Title: Lrrk2 – non-specific serine/threonine protein kinase, Rattus norvegicus

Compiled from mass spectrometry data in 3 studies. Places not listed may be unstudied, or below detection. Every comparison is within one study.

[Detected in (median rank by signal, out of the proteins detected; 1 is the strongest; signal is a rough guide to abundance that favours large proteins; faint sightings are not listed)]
- NR8383 cells	no. 1800 of 6000 (1 study)
- neocortex	no. 1900 of 3300 (1 study)

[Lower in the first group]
- membrane-enriched fraction of rat L6 myoblast cell line differentiated into myotubes | 7-day myotubes vs undifferentiated myoblasts | 1.5x (n=3)